**Arih1 (E3 ubiquitin-protein ligase ARIH1), Mus musculus [Q9Z1K5] (entries 1 to 150 of 301)**

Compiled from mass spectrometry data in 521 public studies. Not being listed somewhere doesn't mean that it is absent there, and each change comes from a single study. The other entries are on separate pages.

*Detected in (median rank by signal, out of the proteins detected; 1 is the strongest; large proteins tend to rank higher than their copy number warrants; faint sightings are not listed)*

* blood myeloid cells | rank 560 of 6000 (1 study)
* late 2-cell embryo | rank 530 of 5200 (2 studies, 360 to 700)
* late 1-cell embryo | rank 650 of 5200 (2 studies, 440 to 860)
* embryo head | rank 890 of 7400 (1 study)
* MII oocytes | rank 840 of 5200 (3 studies, 330 to 850)
* bone marrow inflammatory monocytes | rank 960 of 6700 (1 study)
* B16-F10 cells | rank 1000 of 7400 (1 study)
* reticulocytes | rank 540 of 2000 (1 study)
* colon (Mus musculus with Citrobacter rodentium) | rank 860 of 4700 (1 study)
* 2-cell embryo | rank 560 of 1800 (2 studies, 470 to 640)
* skin fibroblasts | rank 970 of 5400 (1 study)
* morula | rank 670 of 2400 (4 studies, 550 to 930)
* diaphragm | rank 1100 of 6100 (1 study)
* 8-cell embryo | rank 620 of 1900 (4 studies, 450 to 760)
* activated splenocytes | rank 1000 of 5000 (1 study)
* full-grown oocytes | rank 860 of 3200 (2 studies, 630 to 1100)
* 4-cell embryo | rank 630 of 1700 (4 studies, 580 to 680)
* cortical astrocytes | rank 1300 of 6500 (1 study)
* NSC-34 cells | rank 1300 of 6300 (1 study)
* mini-oocytes | rank 1300 of 6000 (1 study)
* rectus femoris muscle | rank 840 of 2700 (1 study)
* spinal cord macrophages | rank 1500 of 8400 (1 study)
* posterior presomitic mesoderm | rank 1400 of 7400 (1 study)
* muscle | rank 980 of 3500 (1 study)
* anterior presomitic mesoderm | rank 1500 of 7500 (1 study)
* lens fiber cells | rank 810 of 2300 (1 study)
* oocytes and preimplantation embryos | rank 870 of 2600 (1 study)
* N9 microglia | rank 1400 of 6300 (1 study)
* germinal vesicle oocytes | rank 1100 of 3800 (2 studies, 920 to 1200)
* embryo | rank 1300 of 5400 (2 studies, 510 to 2000)
* sperm | rank 1100 of 4200 (3 studies, 860 to 1300)
* oocytes | rank 1100 of 3600 (5 studies, 760 to 3300)
* somites | rank 1500 of 7500 (1 study)
* blood progenitor cells | rank 1600 of 8300 (1 study)
* quadriceps muscle | rank 1000 of 3100 (3 studies, 950 to 1600)
* liver sinusoidal endothelial cells | rank 1500 of 6500 (1 study)
* back skin dermis | rank 820 of 1900 (1 study)
* aorta | rank 1300 of 4600 (2 studies)
* ear dermis | rank 840 of 2000 (1 study)
* testis | rank 1400 of 5500 (8 studies, middle half 1200 to 2700)
* lymph node T cells | rank 1600 of 7000 (1 study)
* C2C12 cells | rank 1700 of 7200 (1 study)
* metaphase II oocytes | rank 800 of 1600 (1 study)
* cytotoxic T cells | rank 1600 of 6600 (5 studies, 1500 to 2200)
* soleus muscle | rank 1400 of 4800 (5 studies, 1100 to 2700)
* thoracic aorta | rank 1800 of 7900 (1 study)
* pericytes | rank 1400 of 5000 (1 study)
* colon epithelial cells | rank 1700 of 6800 (3 studies, 1400 to 1800)
* γδT17 cells | rank 1600 of 6100 (1 study)
* mast cells | rank 1700 of 6600 (1 study)
* 1-cell embryo | rank 920 of 2000 (2 studies, 770 to 1100)
* Th2 cells | rank 1800 of 7200 (2 studies, 1500 to 2000)
* mammary tumor cells | rank 1100 of 2700 (1 study)
* T cells | rank 1500 of 5100 (4 studies, 1100 to 1900)
* preCFU-E bone marrow progenitors | rank 1400 of 4400 (1 study)
* B cells | rank 1700 of 6000 (3 studies, 1500 to 1800)
* cultured microglia | rank 1800 of 7000 (1 study)
* activated CD4+ T cells | rank 1500 of 4600 (2 studies, 1100 to 1900)
* nucleus pulposus | rank 1400 of 4300 (1 study)
* retinal progenitor cells | rank 1500 of 4700 (1 study)
* preMegE bone marrow progenitors | rank 1400 of 4200 (1 study)
* spermatogonia | rank 1700 of 5900 (2 studies, 1600 to 1800)
* cardiac outflow tract | rank 1800 of 6200 (1 study)
* MH22a cells | rank 1800 of 6300 (1 study)
* blastocyst | rank 1600 of 5100 (2 studies, 1400 to 1800)
* paw skin | rank 1900 of 6900 (2 studies, 1700 to 2000)
* embryonic fibroblasts | rank 1800 of 6400 (21 studies, middle half 1600 to 2000)
* gastrocnemius muscle | rank 1300 of 3400 (5 studies, 880 to 1600)
* activated B cells | rank 2000 of 7800 (2 studies, 1900 to 2200)
* spleen T cells | rank 1300 of 3300 (1 study)
* IMG microglial cells | rank 2000 of 7700 (2 studies, 1800 to 2200)
* bEnd.3 cells | rank 1700 of 5300 (2 studies, 1400 to 1900)
* Ba/F3 cells | rank 1600 of 4900 (3 studies)
* spermatocytes | rank 1900 of 7000 (1 study)
* round spermatids | rank 1800 of 6100 (2 studies, 1500 to 2100)
* bone marrow pro/pre-B cells | rank 1500 of 4200 (1 study)
* CD8+ T cells | rank 1900 of 6500 (14 studies, middle half 1700 to 2200)
* cortical neurons (Mus musculus with West Nile virus) | rank 1600 of 4800 (1 study)
* ML-1 cells | rank 2000 of 7000 (1 study)
* neural stem cells | rank 1800 of 6000 (2 studies, 1600 to 2000)
* kidney glomerulus | rank 2200 of 8800 (1 study)
* sciatic nerve | rank 1900 of 6400 (5 studies, 1500 to 2700)
* immortalized bone marrow-derived macrophages | rank 1800 of 5700 (2 studies, 1400 to 2300)
* primary myoblasts | rank 1900 of 6000 (1 study)
* MutuDC cells | rank 2000 of 6400 (1 study)
* podocytes | rank 2100 of 7400 (1 study)
* BV-2 cells | rank 1900 of 6200 (3 studies, 1700 to 2500)
* E0771 cells | rank 1900 of 6000 (1 study)
* tenocytes | rank 2000 of 6200 (1 study)
* spleen B cells | rank 1900 of 5900 (2 studies, 1600 to 2300)
* bone marrow neutrophils | rank 1600 of 3800 (2 studies, 1200 to 1900)
* LLC cells | rank 1900 of 5500 (1 study)
* neural progenitor cells | rank 1700 of 4600 (2 studies, 1400 to 2100)
* thymus | rank 2300 of 7800 (3 studies, 1200 to 3100)
* AML12 cells | rank 1600 of 4100 (3 studies, 1100 to 2900)
* naive CD8+ T cells | rank 1800 of 4700 (2 studies, 1500 to 2000)
* lineage-negative bone marrow cells | rank 1600 of 4000 (1 study)
* ovary | rank 2100 of 6900 (2 studies, 2000 to 2300)
* lung adenocarcinoma cells | rank 1900 of 5500 (1 study)
* marginal zone B cells | rank 1800 of 4900 (1 study)
* splenic marginal zone B cells | rank 1800 of 4900 (1 study)
* CD4+ T cells | rank 2200 of 7100 (7 studies, 920 to 2800)
* muscle stem cells | rank 2000 of 5900 (2 studies, 1800 to 2100)
* thalamus | rank 2400 of 8800 (1 study)
* inhibitory forebrain neurons | rank 1600 of 3800 (1 study)
* pancreas | rank 2200 of 7000 (3 studies, 1800 to 2600)
* cortical thymic epithelial cells | rank 1400 of 2900 (1 study)
* intestine | rank 2300 of 7600 (3 studies, 2200 to 2400)
* heart left ventricle | rank 1800 of 4600 (4 studies, 1700 to 2200)
* left atrium | rank 1900 of 5300 (2 studies, 1800 to 2000)
* blood basophils | rank 1600 of 3700 (1 study)
* head | rank 2000 of 5800 (1 study)
* neocortex | rank 1900 of 5100 (1 study)
* Hoxb8-derived macrophages | rank 1900 of 5100 (2 studies, 1600 to 2200)
* small cell lung cancer cells | rank 2000 of 5700 (1 study)
* RAW264.7 cells (Mus musculus with Streptococcus suis) | rank 1400 of 2800 (1 study)
* naive CD4+ T cells | rank 1700 of 3800 (3 studies, 1600 to 2300)
* natural killer cells | rank 1800 of 4600 (2 studies, 1700 to 2000)
* microglia | rank 2100 of 6100 (8 studies, middle half 1900 to 3000)
* right atrium | rank 2000 of 5500 (2 studies, 1900 to 2100)
* NCU10K cells | rank 1600 of 3600 (1 study)
* embryonic cerebral cortex | rank 2100 of 6200 (2 studies, 1900 to 2400)
* B16 cells | rank 2000 of 5600 (1 study)
* peripheral nerve | rank 1500 of 2900 (1 study)
* colon | rank 2500 of 8200 (4 studies, 2100 to 3500)
* neuroblastoma tumor | rank 2500 of 8200 (2 studies, 2300 to 2800)
* bone marrow-derived macrophages | rank 2200 of 6100 (9 studies, middle half 2100 to 2400)
* Th17 cells | rank 1900 of 4600 (2 studies, 1800 to 2000)
* C2C12 myoblasts | rank 1200 of 1700 (1 study)
* preosteoclasts | rank 2100 of 5600 (1 study)
* ileum | rank 2200 of 6100 (1 study)
* NIH-3T3 cells | rank 2100 of 5300 (6 studies, 1500 to 2200)
* calvarial osteoblasts | rank 2000 of 4800 (1 study)
* forebrain excitatory neurons | rank 1900 of 4700 (1 study)
* retina | rank 2000 of 4800 (7 studies, 1300 to 2800)
* lung neutrophils | rank 1800 of 4000 (2 studies, 1600 to 2000)
* skeletal muscle | rank 1700 of 3700 (11 studies, middle half 1300 to 2000)
* iKras PDAC cells | rank 2100 of 5100 (1 study)
* AML cells | rank 2200 of 5600 (1 study)
* triceps brachii muscle | rank 1300 of 2000 (1 study)
* Paneth cells (Mus musculus with Salmonella enterica) | rank 2000 of 4600 (1 study)
* synovial fluid cells | rank 1600 of 3100 (1 study)
* Paneth cells | rank 2000 of 4600 (1 study)
* RAW264.7 cells | rank 2100 of 5300 (3 studies, 1100 to 2600)
* proximal colon | rank 2300 of 5900 (1 study)
* splenic red pulp macrophages | rank 2400 of 6400 (1 study)
* neural retina | rank 2400 of 6200 (2 studies, 1600 to 3100)
* lens | rank 1700 of 3100 (2 studies, 1400 to 1900)
* granulosa cells | rank 1700 of 3200 (1 study)
* peritoneal macrophages | rank 2500 of 6800 (1 study)